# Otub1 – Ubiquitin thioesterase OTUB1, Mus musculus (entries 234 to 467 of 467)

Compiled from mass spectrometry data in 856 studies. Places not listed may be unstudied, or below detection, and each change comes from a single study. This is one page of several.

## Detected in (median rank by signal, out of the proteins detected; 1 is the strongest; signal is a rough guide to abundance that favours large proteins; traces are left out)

- kidney (Mus musculus with Mouse kidney parvovirus): no. 700 of 2100 (1 study)
- C2C12 myoblasts: no. 640 of 1700 (1 study)
- lung: no. 1100 of 5400 (20 studies, middle half 990 to 1300)
- LSK hematopoietic stem and progenitor cells: no. 610 of 1500 (1 study)
- liver endothelial cells: no. 1000 of 4100 (1 study)
- naive CD4+ T cells: no. 930 of 3500 (4 studies, 570 to 1600)
- MPC3 cells: no. 790 of 2500 (1 study)
- embryonic stem cells: no. 1100 of 4900 (26 studies, middle half 760 to 1400)
- lung tumor: no. 1100 of 5000 (2 studies, 530 to 1700)
- RAW264.7 cells: no. 1100 of 4900 (5 studies, 910 to 1900)
- brain endothelial cells: no. 1100 of 4900 (4 studies, 870 to 1200)
- ileum: no. 1000 of 3800 (2 studies, 590 to 1400)
- heart left ventricle: no. 810 of 2500 (8 studies, middle half 800 to 1000)
- skin: no. 830 of 2600 (4 studies, 630 to 1100)
- right atrium: no. 1200 of 5500 (2 studies, 930 to 1500)
- cardiac endothelial cells: no. 750 of 2100 (1 study)
- blood plasma: no. 620 of 1400 (3 studies, 560 to 850)
- immortalized macrophages: no. 980 of 3400 (2 studies, 920 to 1000)
- bone marrow-derived macrophages: no. 1000 of 3600 (13 studies, middle half 750 to 1400)
- hematopoietic stem cells: no. 660 of 1500 (3 studies, 210 to 1000)
- left ventricle: no. 1200 of 4700 (6 studies, 480 to 2700)
- cone photoreceptors: no. 570 of 1100 (1 study)
- distal colon: no. 1300 of 6000 (1 study)
- RIL-175 cells: no. 760 of 1900 (1 study)
- IMG microglial cells: no. 1500 of 7700 (2 studies, 1100 to 2000)
- bone marrow-derived dendritic cells: no. 940 of 2900 (2 studies, 760 to 1100)
- glomerular endothelial cells: no. 1100 of 4000 (1 study)
- granulosa cells: no. 1000 of 3200 (1 study)
- tibialis anterior muscle: no. 800 of 2000 (3 studies, 270 to 1000)
- bone marrow monocytes: no. 1100 of 4100 (1 study)
- small mesenteric artery: no. 590 of 1100 (1 study)
- cornea: no. 530 of 880 (1 study)
- middle cerebral artery: no. 590 of 1100 (1 study)
- NSC-34 cells: no. 1400 of 6300 (1 study)
- left atrium: no. 1300 of 5300 (2 studies, 1000 to 1600)
- prostate: no. 1000 of 3100 (2 studies, 930 to 1100)
- B16-F10 cells: no. 1600 of 7400 (1 study)
- T cells: no. 1300 of 5100 (4 studies, 490 to 2100)
- thoracic aorta: no. 1700 of 7900 (1 study)
- TtT/GF cells: no. 830 of 2000 (1 study)
- lymph node fibroblastic reticular cells: no. 1000 of 2800 (1 study)
- skeletal muscle: no. 1100 of 3500 (14 studies, middle half 1000 to 1300)
- cortical astrocytes: no. 1200 of 3900 (2 studies, 460 to 1900)
- colon: no. 1100 of 3400 (11 studies, middle half 1000 to 1400)
- proximal colon: no. 1500 of 5900 (1 study)
- rod photoreceptors: no. 640 of 1100 (1 study)
- ileum (Mus musculus with Schistosoma mansoni): no. 640 of 1100 (1 study)
- cancer-associated fibroblasts: no. 1500 of 5500 (1 study)
- liver: no. 1400 of 4900 (82 studies, middle half 1000 to 1700)
- bone marrow-derived dendritic cells (Mus musculus with Murine coronavirus): no. 1000 of 2600 (1 study)
- muscle: no. 1200 of 3500 (2 studies, 860 to 1500)
- lymph node T cells: no. 1700 of 7000 (1 study)
- triceps brachii muscle: no. 900 of 2000 (1 study)
- osteoclasts: no. 1200 of 3400 (1 study)
- adipose tissue: no. 1600 of 6500 (1 study)
- B16 cells: no. 1500 of 5600 (1 study)
- KP-1 cells: no. 1200 of 3600 (1 study)
- hepatocellular carcinoma tumor: no. 680 of 1100 (1 study)
- lung tumor-derived cells: no. 890 of 1800 (1 study)
- brown adipose tissue: no. 1400 of 4700 (8 studies, middle half 1300 to 1700)
- hepatoma cells: no. 2000 of 8600 (1 study)
- bone marrow-derived macrophages (Mus musculus with Mycobacterium avium): no. 980 of 2100 (1 study)
- Y1 cells: no. 1200 of 3400 (1 study)
- dorsal root ganglion macrophages: no. 920 of 1900 (1 study)
- primary hepatocytes: no. 1500 of 4900 (2 studies, 1400 to 1600)
- trachea: no. 780 of 1300 (1 study)
- immortalized bone marrow-derived macrophages: no. 1500 of 4400 (5 studies, 310 to 2100)
- mesangial cells: no. 1300 of 3500 (1 study)
- BMA3.1A7 cells: no. 1600 of 5500 (1 study)
- blood basophils: no. 1300 of 3700 (1 study)
- flexor digitorum brevis muscle: no. 900 of 1700 (1 study)
- LLC cells: no. 1600 of 5500 (1 study)
- gastric epithelial cells: no. 1500 of 4400 (1 study)
- kidney cortex: no. 940 of 1700 (2 studies, 800 to 1100)
- liver-recruited macrophages: no. 1600 of 4600 (1 study)
- kidney tubules: no. 1800 of 6100 (2 studies, 1700 to 1800)
- urine: no. 1000 of 2000 (1 study)
- sublingual gland: no. 1400 of 3900 (1 study)
- submandibular gland: no. 1400 of 3900 (1 study)
- fetal liver HSPCs: no. 1400 of 3800 (1 study)
- small intestine epithelium: no. 1500 of 4200 (2 studies, 1500 to 1600)
- induced regulatory T cells: no. 1500 of 3800 (1 study)
- cerebrospinal fluid: no. 1100 of 1900 (3 studies, 940 to 1100)
- alveolar type 2 cells: no. 1500 of 3700 (1 study)
- activated CD4+ T cells: no. 1700 of 4600 (2 studies, 1600 to 1700)
- E0771 cells: no. 1900 of 6000 (1 study)
- cortical projection neurons: no. 960 of 1400 (1 study)
- aortic arch: no. 1100 of 1900 (2 studies, 790 to 1500)
- synovial fluid cells: no. 1500 of 3100 (1 study)
- Th17 cells: no. 1800 of 4600 (2 studies, 820 to 2800)
- muscle satellite cells: no. 1400 of 2700 (1 study)
- intestinal epithelial cells: no. 2300 of 7300 (1 study)
- ear dermis: no. 1200 of 2000 (1 study)
- back skin dermis: no. 1200 of 1900 (1 study)
- abscess interface (Mus musculus with Staphylococcus aureus): no. 1300 of 2200 (1 study)
- MH22a cells: no. 2200 of 6300 (1 study)
- sperm: no. 1800 of 4200 (3 studies, 1500 to 1900)
- N9 microglia: no. 2300 of 6300 (1 study)
- muscle-tendon junction: no. 1700 of 3400 (1 study)
- J774A.1 cells: no. 2200 of 5900 (1 study)
- Pfa1 embryonic fibroblasts: no. 1300 of 1900 (1 study)
- tendon: no. 1800 of 3600 (1 study)
- hepatocytes: no. 2300 of 5800 (4 studies, 900 to 2600)
- intestinal crypts: no. 1900 of 3800 (2 studies, 1700 to 2100)
- blood myeloid cells: no. 2500 of 6000 (1 study)
- superior mesenteric artery: no. 1700 of 2400 (1 study)
- colon epithelial cells: no. 2400 of 4700 (5 studies, 510 to 3100)
- colon epithelium (Mus musculus with Citrobacter rodentium): no. 2900 of 6300 (1 study)

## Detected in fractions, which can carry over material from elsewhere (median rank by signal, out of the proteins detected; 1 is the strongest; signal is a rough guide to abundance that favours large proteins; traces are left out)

- hippocampus, cytosol: no. 140 of 7800 (1 study)
- cerebral cortex, cytosol: no. 150 of 8200 (1 study)
- mast cells, secretome: no. 60 of 340 (1 study)
- cortical neuron neurites, neurites: no. 220 of 4500 (1 study)
- cortical cultures, culture medium (Mus musculus with Human alphaherpesvirus 1): no. 180 of 2600 (1 study)
- hippocampus, soluble fraction: no. 140 of 1500 (1 study)
- cortical neuron soma, soma: no. 320 of 5800 (1 study)
- bone marrow, cytoplasm: no. 380 of 7300 (1 study)
- cortical cultures, culture medium: no. 220 of 2500 (1 study)
- embryonic fibroblasts, cytoplasm: no. 210 of 2000 (1 study)
- small intestinal epithelial cells, cytosol: no. 330 of 4900 (1 study)
- kidney, nuclear extract: no. 420 of 7200 (1 study)
- TKE2 cells, extracellular vesicles: no. 180 of 1200 (1 study)
- bone marrow neutrophils, neutrophil extracellular traps: no. 350 of 4600 (1 study)
- bone marrow neutrophils, neutrophil extracellular traps (Mus musculus with SFTS virus): no. 340 of 4200 (1 study)
- striatum, synaptosomes: no. 490 of 7800 (1 study)
- brain, extracellular vesicles: no. 260 of 2100 (3 studies, 230 to 1000)
- embryonic fibroblasts, culture medium: no. 300 of 2300 (2 studies, 220 to 380)
- cerebral cortex, synaptosomes: no. 550 of 6400 (2 studies, 440 to 650)
- brain microvessels, microvascular fragments: no. 660 of 9100 (1 study)
- brain, synaptoneurosomes: no. 470 of 4300 (1 study)
- hippocampus, P2 membrane fraction: no. 400 of 2900 (1 study)
- lung, nuclear extract: no. 640 of 7400 (1 study)
- astrocytes, culture medium: no. 450 of 3400 (1 study)
- liver, extracellular matrix: no. 420 of 2800 (1 study)
- pancreatic cancer cells, culture medium: no. 420 of 2800 (1 study)
- brain, synaptic vesicles: no. 450 of 3100 (1 study)
- hippocampus, synaptosomes: no. 570 of 4800 (5 studies, 340 to 650)
- synaptosomes: no. 460 of 3000 (1 study)
- hippocampus, FACS-sorted mossy fiber synaptosomes: no. 430 of 2400 (1 study)
- cancer-associated fibroblasts, culture medium: no. 520 of 3400 (1 study)
- hepatic stellate cells, cytosol: no. 490 of 3100 (1 study)
- Neuro-2a cells, soluble fraction: no. 320 of 1300 (1 study)
- gonadal white adipocytes, culture medium: no. 820 of 6900 (1 study)
- inferior colliculus, synaptosome-enriched P2 fraction: no. 690 of 4700 (1 study)
- MH-S cells, extracellular vesicles: no. 660 of 4300 (1 study)
- mesothelial cells, cytosol: no. 670 of 4200 (1 study)
- liver, nuclear extract: no. 840 of 6500 (1 study)
- striatum synaptosomes, synaptosomes: no. 540 of 2500 (1 study)
- skeletal muscle, cytosol: no. 420 of 1500 (1 study)
- gastrocnemius muscle, soluble fraction: no. 720 of 4300 (1 study)
- dermal microvascular endothelial cells, extracellular vesicles: no. 660 of 3300 (1 study)
- brain, mitochondria: no. 600 of 2700 (2 studies, 580 to 620)
- embryonic stem cells, cytosol: no. 670 of 3300 (1 study)
- cortical neurons, membranes: no. 520 of 1900 (1 study)
- brain endothelial cells, culture medium: no. 530 of 2000 (1 study)
- reprogrammed hepatocytes, culture medium: no. 490 of 1700 (1 study)
- stem cells, chromatin: no. 790 of 4300 (1 study)
- iKras PDAC cells, RNA-bound proteins (OOPS interface): no. 630 of 2600 (1 study)
- striatum, synaptic membranes: no. 610 of 2400 (1 study)
- E0771 LM2 cells, plasma membrane: no. 730 of 3300 (1 study)
- embryonic stem cells, nucleus: no. 840 of 4200 (1 study)
- frontal cortex, synaptosomes: no. 710 of 3000 (1 study)
- C2C12 cells, cytoplasm: no. 1100 of 6900 (1 study)
- T-cell blasts, exosomes: no. 790 of 3500 (1 study)
- iKras PDAC cells, OOPS organic phase: no. 700 of 2600 (1 study)
- pancreas, soluble fraction: no. 870 of 4000 (1 study)
- 9091 pancreatic cancer cells, culture medium: no. 740 of 2700 (1 study)
- hippocampus, synaptic membranes: no. 760 of 2900 (1 study)
- liver, cytoplasm: no. 1200 of 6600 (1 study)
- T-cell blasts, T-cell immunological synaptosomes: no. 850 of 3300 (1 study)
- early differentiated embryonic stem cells, chromatin: no. 960 of 4200 (1 study)
- cerebral cortex, synaptoneurosomes: no. 1400 of 8600 (1 study)
- primary myoblasts, cytoplasm: no. 990 of 3800 (1 study)
- embryonic fibroblasts, membranes: no. 990 of 3700 (1 study)
- epiblast stem cells, chromatin: no. 1000 of 4000 (1 study)
- brain, membranes: no. 1100 of 4000 (2 studies, 860 to 1300)
- heart left ventricle, soluble fraction: no. 1400 of 5500 (1 study)
- embryonic stem cells, chromatin: no. 1400 of 5700 (2 studies, 1000 to 1800)
- retina, membranes: no. 1200 of 4200 (1 study)
- brain endothelial cells, extracellular vesicles: no. 1400 of 4900 (1 study)
- bone marrow, membranes: no. 2200 of 8500 (1 study)

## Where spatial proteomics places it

- cytosol: E14TG2a cells
- cytoplasm: liver

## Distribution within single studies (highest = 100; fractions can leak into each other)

- germinal vesicle oocytes 100, 2-cell embryo 97, 1-cell embryo 92, metaphase II oocytes 91, down to blastocyst 34
- brain 100, kidney 34, liver 32
- thymus 100, spleen 69, lung 20, kidney 12
- 4-cell embryo 100, MII oocytes 93, late 2-cell embryo 89, late 1-cell embryo 86, down to blastocyst 36
- brain 100, kidney 39, liver 36
- brain 100, bone marrow 42, spleen 36, gonadal adipose tissue 32, down to small intestine 22
- dorsal spinal cord 100, sciatic nerve 75, paw skin 38, dorsal root ganglion 38
- fractions of neural stem cells: cytosol 100, whole 48, nucleus 5
- fractions of 4T1 cells: large extracellular vesicles 100, small extracellular vesicles 93, 2800 g pellet 61, blebbisomes 53, down to motile vesicles 46

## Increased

- A30P alpha-synuclein transgenic vs wild type, at 18 months of age — cerebrospinal fluid of mice — 1.9× (n=6)
- high-fat diet-induced obesity vs chow-fed control — inguinal white adipose tissue of adult male C57BL/6J mice — 1.9× (n=5)
- postnatal day 1 vs embryonic day 15.5, wild type — whole lenses of postnatal day 1 C57BL/6J mice vs whole lenses of embryonic day 15.5 C57BL/6J mice — 1.3× (n=3)
- hepatocyte Tsc1 knockout with RagA GTP vs wild type — livers of adult female mice after 24 h fasting — 1.3× (n=4)
- hepatocyte-specific Atg7 knockout vs control — cytoplasmic fraction of livers from 3-month-old C57BL/6 mice — 1.5×
- IgE, IL-4 and IL-33 vs untreated — cultured primary mouse mast cells — 1.5× (n=4)
- lean-mouse adipocyte EVs (ultracentrifugation) vs vehicle — SILAC heavy-labelled mouse MIN6 insulinoma cells — 1.6× (n=4)
- obese-mouse adipocyte EVs (ultracentrifugation) vs vehicle — SILAC heavy-labelled mouse MIN6 insulinoma cells — 1.5× (n=4)
- monocytic MDSC vs TAM — purified monocytic myeloid-derived suppressor cells differentiated ex vivo from bone marrow of C57BL/6 mice vs ex vivo differentiated bone marrow-derived myeloid cells of C57BL/6 mice cultured in B16F0-MCSF conditioned medium — 1.9× (n=3)
- valinomycin vs vehicle — mouse NIH-3T3 fibroblasts — 1.8× (n=3)
- DMXAA (4 h) vs DMSO — serum-free conditioned medium of mouse RAW264.7 macrophage cells — 1.6× (n=3)

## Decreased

- blastocyst vs full-grown oocyte — blastocysts from C57BL/6J female x PWK/PhJ male mice, cultured in vitro from 8-cell embryos vs full-grown oocytes of C57BL/6J female mice — 4.9× (n=2)
- CD3/CD28 stimulation for 48 h vs not stimulated, Foxk1 knockout — CD8+ T cells from wild-type mice — 1.7× (n=4)
- wild-type C. rodentium-attached cells (6 dpi) vs uninfected — EpCAM+ colonic epithelial cells sorted from distal colon of C57BL/6 mice — 2× (n=3)
- CRM12 C. rodentium-attached cells (6 dpi) vs uninfected — EpCAM+ colonic epithelial cells sorted from distal colon of C57BL/6 mice — 2.3× (n=3)
- CYLD-deficient vs wild-type, day 3 of reprogramming — mouse embryonic fibroblasts and early iPSC colonies during reprogramming with Yamanaka factors — 1.5× (n=3)
- CYLD-deficient vs wild-type, day 4 of reprogramming — mouse embryonic fibroblasts and early iPSC colonies during reprogramming with Yamanaka factors — 2.1× (n=3)
- wild-type Citrobacter rodentium infection vs uninfected — intestinal epithelial cells isolated from the colon of mice — 1.6× (n=2)
- 4F mini-oocytes (day 21) vs in vivo fully grown oocytes — oocyte-like cells (mini-oocytes) induced in culture from mouse embryonic stem cells vs fully grown oocytes collected from ovaries of mice — 2.3× (n=3)
- 8F mini-oocytes (day 21) vs in vivo fully grown oocytes — oocyte-like cells (mini-oocytes) induced in culture from mouse embryonic stem cells vs fully grown oocytes collected from ovaries of mice — 3× (n=3)

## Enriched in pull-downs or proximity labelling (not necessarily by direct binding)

- doxycycline-induced V2 complementation vs no doxycycline — BiCAP GFP-trap pull-downs of FAM134B1-Venus fragment complexes from C2C12 myotubes — 2.1× (n=4)
- APEX2 labeling vs APEX2-negative control — streptavidin pull-downs from medial forebrain bundle of adult mice with APEX2 expressed in dopaminergic neurons — 12× (n=4)
- APEX2 labeling vs APEX2-negative control — streptavidin pull-downs from striatum of adult mice with APEX2 expressed in dopaminergic neurons — 8.5× (n=4)
- inceptor antibody IP vs isotype control IP — anti-inceptor immunoprecipitates from testis of adult wild-type mice vs anti-IgG isotype control immunoprecipitates from testis of adult wild-type mice — 9× (n=6)
- APEX2 labeling vs APEX2-negative control — streptavidin pull-downs from ventral midbrain of adult mice with APEX2 expressed in dopaminergic neurons — 18× (n=4)

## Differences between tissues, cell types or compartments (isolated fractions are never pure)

- MoVes vs small EVs — extracellular vesicles from mouse 4T1 breast cancer cells — 1.8× lower (n=3)
- MoVes vs large EVs — extracellular vesicles from mouse 4T1 breast cancer cells — 2.5× lower (n=3)
- brain capillary fraction vs whole brain lysate — Mus musculus — 4.2× lower (n=4)
- isolated brain endothelial cells vs full brain tissue — Mus musculus — 4.3× lower (n=4)
- GFP-positive interneurons vs GFP-negative cells, both from sham mice — Mus musculus — 1.9× higher (n=6)
- dorsal spinal cord vs dorsal root ganglia — Mus musculus — 2.6× higher (n=6)
- nuclear extract vs cytosolic fraction — fractions of E14 mouse embryonic stem cells — 6.1× lower (n=2)
- kidney vs brain — Mus musculus — 3× lower (n=2)
- kidney vs brain — Mus musculus — 2.6× lower (n=2)
- kidney vs liver, ZT4 — Mus musculus nuclear extract — 2.1× higher (n=3)
- kidney vs liver, ZT7 — Mus musculus nuclear extract — 1.6× higher (n=3)
- liver vs brain — Mus musculus — 3.1× lower (n=2)
- liver vs brain — Mus musculus — 2.8× lower (n=2)
- lung vs kidney — Mus musculus — 1.5× higher (n=3)
- nucleus vs whole cell input — mouse neural stem cells — 9.7× lower (n=4)
- nucleus vs cytosol — mouse neural stem cells — 21× lower (n=4)
- epithelial cell-enriched fraction vs whole jejunum tissue — Mus musculus — 1.5× lower (n=9)
- exosomes vs parental cell lysate — Mus musculus T-cell blasts — 3.2× lower (n=3)